Sf3a3 (Splicing factor 3A subunit 3) in Mus musculus (entries 1 to 198 of 397)

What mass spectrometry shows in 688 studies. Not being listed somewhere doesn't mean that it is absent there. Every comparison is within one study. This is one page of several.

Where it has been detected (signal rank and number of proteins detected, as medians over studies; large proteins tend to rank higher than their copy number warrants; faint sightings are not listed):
- hepatoma cells [rank 360 of 8600 (1 study)]
- colon epithelium (Mus musculus with Citrobacter rodentium) [rank 310 of 6300 (1 study)]
- marginal zone B cells [rank 280 of 4900 (1 study)]
- splenic marginal zone B cells [rank 280 of 4900 (1 study)]
- orthotopic ovarian tumor [rank 120 of 930 (1 study)]
- retinal progenitor cells [rank 300 of 4700 (1 study)]
- neocortex [rank 330 of 5100 (1 study)]
- activated splenocytes [rank 360 of 5000 (1 study)]
- embryo head [rank 490 of 7400 (1 study)]
- spleen T cells [rank 340 of 3300 (1 study)]
- ML-1 cells [rank 510 of 7000 (1 study)]
- spleen B cells [rank 500 of 5900 (2 studies, 500 to 510)]
- head [rank 510 of 5800 (1 study)]
- forebrain excitatory neurons [rank 470 of 4700 (1 study)]
- CGR8 cells [rank 540 of 6000 (1 study)]
- bone marrow pro/pre-B cells [rank 450 of 4200 (1 study)]
- pluripotent stem cells [rank 590 of 7000 (1 study)]
- posterior presomitic mesoderm [rank 610 of 7400 (1 study)]
- preMegE bone marrow progenitors [rank 470 of 4200 (1 study)]
- somites [rank 630 of 7500 (1 study)]
- anterior presomitic mesoderm [rank 640 of 7500 (1 study)]
- B16-F10 cells [rank 640 of 7400 (1 study)]
- spermatocytes [rank 620 of 7000 (1 study)]
- preCFU-E bone marrow progenitors [rank 510 of 4400 (1 study)]
- blood progenitor cells [rank 700 of 8300 (1 study)]
- NSC-34 cells [rank 640 of 6300 (1 study)]
- spermatogonia [rank 620 of 5900 (2 studies, 590 to 640)]
- mIMCD-3 cells [rank 580 of 5100 (2 studies, 530 to 630)]
- pre-B cells [rank 450 of 3000 (2 studies, 270 to 620)]
- B cells [rank 640 of 6000 (3 studies, 480 to 870)]
- gastruloids [rank 580 of 5000 (1 study)]
- embryonic stem cells [rank 580 of 4900 (26 studies, middle half 500 to 650)]
- Ba/F3 cells [rank 580 of 4900 (3 studies, 510 to 600)]
- AML cells [rank 620 of 5600 (1 study)]
- lung fibroblasts [rank 700 of 7100 (1 study)]
- hematopoietic stem cells [rank 330 of 1500 (3 studies, 280 to 390)]
- LLC cells [rank 650 of 5500 (1 study)]
- CD8+ T cells [rank 710 of 6500 (15 studies, middle half 600 to 740)]
- LSK hematopoietic stem and progenitor cells [rank 350 of 1500 (1 study)]
- kidney medullary cells [rank 580 of 4200 (1 study)]
- mini-oocytes [rank 700 of 6000 (1 study)]
- activated B cells [rank 800 of 7800 (2 studies, 620 to 970)]
- bone marrow inflammatory monocytes [rank 740 of 6700 (1 study)]
- CD4+ T cells [rank 710 of 6100 (9 studies, middle half 560 to 760)]
- forebrain [rank 800 of 7600 (1 study)]
- microglia [rank 720 of 6100 (8 studies, middle half 660 to 920)]
- cytotoxic T cells [rank 770 of 6600 (5 studies, 610 to 830)]
- cortical neurons (Mus musculus with West Nile virus) [rank 660 of 4800 (1 study)]
- neural retina [rank 750 of 6200 (2 studies, 750 to 760)]
- muscle satellite cells [rank 500 of 2700 (1 study)]
- J774A.1 cells [rank 740 of 5900 (1 study)]
- spinal cord stem cell cultures [rank 700 of 4900 (1 study)]
- liver sinusoidal endothelial cells [rank 810 of 6500 (1 study)]
- alveolar type 2 cells [rank 610 of 3700 (1 study)]
- embryonic cerebral cortex [rank 790 of 6200 (2 studies, 580 to 1000)]
- LM3 cells [rank 760 of 5800 (1 study)]
- Neuro-2a cells [rank 730 of 5200 (4 studies, 540 to 900)]
- neural progenitor cells [rank 690 of 4600 (2 studies, 680 to 690)]
- thymus [rank 900 of 7800 (3 studies, 630 to 1600)]
- round spermatids [rank 800 of 6100 (2 studies, 590 to 1000)]
- lymph node T cells [rank 850 of 7000 (1 study)]
- femur [rank 810 of 6200 (1 study)]
- cortical projection neurons [rank 390 of 1400 (1 study)]
- naive CD8+ T cells [rank 720 of 4700 (2 studies, 600 to 840)]
- liver endothelial cells [rank 670 of 4100 (1 study)]
- Th17 cells [rank 720 of 4600 (2 studies)]
- rod photoreceptors [rank 340 of 1100 (1 study)]
- cortical GFP-negative cells [rank 670 of 3900 (2 studies, 660 to 670)]
- cortical cultures [rank 560 of 2700 (2 studies, 300 to 820)]
- primary myoblasts [rank 770 of 5000 (2 studies, 490 to 1000)]
- T cells [rank 770 of 5100 (4 studies, 510 to 970)]
- Y1 cells [rank 640 of 3400 (1 study)]
- neuroblastoma tumor [rank 1000 of 8200 (2 studies, 900 to 1100)]
- lung adenocarcinoma cells [rank 820 of 5500 (1 study)]
- KPK cells [rank 670 of 3700 (1 study)]
- skin fibroblasts [rank 810 of 5400 (1 study)]
- Th2 cells [rank 950 of 7200 (2 studies, 710 to 1200)]
- N9 microglia [rank 890 of 6300 (1 study)]
- Pfa1 cells [rank 720 of 4100 (1 study)]
- ovary [rank 940 of 6900 (2 studies, 830 to 1100)]
- B16 cells [rank 850 of 5600 (1 study)]
- fibroblasts [rank 910 of 6400 (2 studies, 570 to 1300)]
- neural stem cells [rank 690 of 3600 (4 studies, 430 to 920)]
- NIH-3T3 cells [rank 760 of 4300 (9 studies, middle half 670 to 900)]
- pelvis [rank 910 of 6100 (1 study)]
- fetal liver HSPCs [rank 720 of 3800 (1 study)]
- leukemia stem cells [rank 920 of 6100 (2 studies, 610 to 1200)]
- T-cell blasts [rank 760 of 4100 (1 study)]
- intestinal organoids [rank 800 of 4600 (3 studies, 790 to 1100)]
- splenic CD4+ T cells [rank 490 of 1700 (1 study)]
- colon epithelial cells [rank 820 of 4700 (5 studies, 700 to 1000)]
- BV-2 cells [rank 920 of 6000 (5 studies, 860 to 1400)]
- KP-1 cells [rank 720 of 3600 (1 study)]
- MutuDC cells [rank 960 of 6400 (1 study)]
- blastocyst [rank 790 of 4300 (4 studies, 750 to 900)]
- pancreatic epithelial cells [rank 880 of 5400 (1 study)]
- forearm bone [rank 970 of 6400 (1 study)]
- tail tendon [rank 590 of 2300 (1 study)]
- BMA3.1A7 cells [rank 920 of 5500 (1 study)]
- cone photoreceptors [rank 420 of 1100 (1 study)]
- pancreatic cancer organoids [rank 900 of 5100 (1 study)]
- bone marrow monocytes [rank 810 of 4100 (1 study)]
- macrophages [rank 930 of 5500 (2 studies, 860 to 1000)]
- E0771 cells [rank 980 of 6000 (1 study)]
- spinal cord macrophages [rank 1200 of 8400 (1 study)]
- MIN6 cells [rank 960 of 5600 (2 studies, 590 to 1300)]
- naive CD4+ T cells [rank 750 of 3500 (4 studies, 440 to 930)]
- Paneth cells [rank 880 of 4600 (1 study)]
- natural killer cells [rank 880 of 4600 (2 studies, 640 to 1100)]
- Hoxb8 progenitor cells [rank 900 of 4800 (1 study)]
- immortalized macrophages [rank 780 of 3400 (2 studies, 590 to 960)]
- NCU10K cells [rank 800 of 3600 (1 study)]
- hematopoietic progenitor cells [rank 1100 of 6600 (1 study)]
- MH22a cells [rank 1100 of 6300 (1 study)]
- astrocytes [rank 1100 of 6800 (2 studies, 950 to 1300)]
- activated T cells [rank 650 of 2300 (1 study)]
- IMG microglial cells [rank 1200 of 7700 (2 studies, 1100 to 1300)]
- intestinal epithelial cells [rank 1200 of 7300 (1 study)]
- splenic red pulp macrophages [rank 1100 of 6400 (1 study)]
- lineage-negative bone marrow cells [rank 870 of 4000 (1 study)]
- Hoxb8-FL cells [rank 700 of 2600 (1 study)]
- pancreatic cancer cells [rank 1200 of 7100 (1 study)]
- cortical cultures (Mus musculus with Human alphaherpesvirus 1) [rank 890 of 4100 (1 study)]
- Paneth cells (Mus musculus with Salmonella enterica) [rank 950 of 4600 (1 study)]
- RAW264.7 cells [rank 990 of 4900 (5 studies, 280 to 1000)]
- CLU177 cells [rank 920 of 4100 (1 study)]
- peritoneal macrophages [rank 1200 of 6800 (1 study)]
- testis [rank 1000 of 5200 (9 studies, middle half 1000 to 1200)]
- mammary tumor cells [rank 760 of 2800 (2 studies, 440 to 1100)]
- small cell lung cancer cells [rank 1100 of 5700 (1 study)]
- lung neutrophils [rank 920 of 4000 (2 studies, 630 to 1200)]
- retina [rank 810 of 3100 (15 studies, middle half 700 to 1200)]
- muscle stem cells [rank 1100 of 5900 (2 studies, 880 to 1400)]
- inhibitory forebrain neurons [rank 900 of 3800 (1 study)]
- bone marrow [rank 990 of 4400 (4 studies, 860 to 1400)]
- cortical thymic epithelial cells [rank 810 of 2900 (1 study)]
- C2C12 cells [rank 1200 of 6100 (2 studies)]
- lung tumor-derived cells [rank 650 of 1800 (1 study)]
- glomerular endothelial cells [rank 980 of 4000 (1 study)]
- bone marrow-derived macrophages [rank 1100 of 5100 (11 studies, middle half 870 to 1400)]
- CT26 cells [rank 720 of 2100 (1 study)]
- cardiac outflow tract [rank 1200 of 6200 (1 study)]
- preosteoclasts [rank 1200 of 5600 (1 study)]
- iKras PDAC cells [rank 1100 of 5100 (1 study)]
- hepatocytes [rank 1200 of 5300 (4 studies, 490 to 1700)]
- paw skin [rank 1300 of 6900 (2 studies, 1200 to 1400)]
- embryonic fibroblasts [rank 1100 of 4800 (26 studies, middle half 900 to 1300)]
- spleen [rank 1300 of 6300 (12 studies, middle half 820 to 1600)]
- mast cells [rank 1300 of 6600 (1 study)]
- immortalized bone marrow-derived macrophages [rank 1100 of 4400 (5 studies, 990 to 1800)]
- AML12 cells [rank 1000 of 4100 (3 studies, 740 to 1200)]
- embryo [rank 1200 of 5400 (2 studies, 500 to 1900)]
- RIL-175 cells [rank 720 of 1900 (1 study)]
- mesangial cells [rank 980 of 3500 (1 study)]
- intestine [rank 1400 of 7600 (3 studies, 670 to 2100)]
- dentate gyrus granule cell layer [rank 1000 of 3700 (1 study)]
- heart endothelial cells [rank 480 of 820 (1 study)]
- large intestine [rank 1500 of 7300 (1 study)]
- MEF cells [rank 1200 of 5100 (1 study)]
- cortical astrocytes [rank 1400 of 6500 (1 study)]
- renal proximal tubule cells [rank 790 of 2000 (1 study)]
- lung tumor [rank 1200 of 5000 (2 studies, 400 to 2100)]
- C2C12 myotubes [rank 1300 of 5400 (2 studies, 1200 to 1500)]
- Hepa 1-6 cells [rank 1400 of 6100 (2 studies, 1300 to 1500)]
- tenocytes [rank 1400 of 6200 (1 study)]
- calvaria [rank 1200 of 4600 (1 study)]
- kidney glomerulus [rank 1700 of 8800 (1 study)]
- spinal cord neural stem cells [rank 1300 of 5400 (1 study)]
- γδT17 cells [rank 1400 of 6100 (1 study)]
- Hoxb8-derived macrophages [rank 1300 of 5100 (2 studies, 1300 to 1400)]
- primary neurons [rank 1800 of 9200 (1 study)]
- bEnd.3 cells [rank 1400 of 5300 (2 studies, 960 to 1800)]
- abscess interface (Mus musculus with Staphylococcus aureus) [rank 880 of 2200 (1 study)]
- diaphragm [rank 1500 of 6100 (1 study)]
- colon crypt stem cells [rank 760 of 1600 (1 study)]
- peritoneal exudate cells [rank 1300 of 4700 (1 study)]
- podocytes [rank 1400 of 5500 (2 studies, 1100 to 1700)]
- reprogrammed hepatocytes [rank 1200 of 3800 (1 study)]
- morula [rank 1200 of 4300 (2 studies, 1100 to 1400)]
- blood myeloid cells [rank 1500 of 6000 (1 study)]
- lung [rank 1500 of 5800 (17 studies, middle half 1300 to 1900)]
- lung endothelial cells [rank 580 of 900 (1 study)]
- activated CD4+ T cells [rank 1300 of 4600 (2 studies, 1200 to 1400)]
- cultured microglia [rank 1600 of 7000 (1 study)]
- colon absorptive progenitor cells [rank 790 of 1600 (1 study)]
- cortical neurons [rank 1400 of 5200 (8 studies, middle half 1100 to 1700)]
- colon enterocytes [rank 760 of 1500 (1 study)]
- lymph node fibroblastic reticular cells [rank 1000 of 2800 (1 study)]
- MPC3 cells [rank 1000 of 2500 (1 study)]
- kidney abscess (Mus musculus with Staphylococcus aureus) [rank 910 of 2100 (1 study)]
- glomeruli [rank 2000 of 9700 (1 study)]
- dorsal root ganglion macrophages [rank 860 of 1900 (1 study)]
- induced regulatory T cells [rank 1200 of 3800 (1 study)]
- brain endothelial cells [rank 1200 of 3700 (6 studies, 450 to 1900)]
- cecum [rank 1300 of 4200 (1 study)]
- osteoclasts [rank 1200 of 3400 (1 study)]
- C2C12 myoblasts [rank 840 of 1700 (1 study)]
- 3T3-L1 adipocytes [rank 1100 of 3000 (1 study)]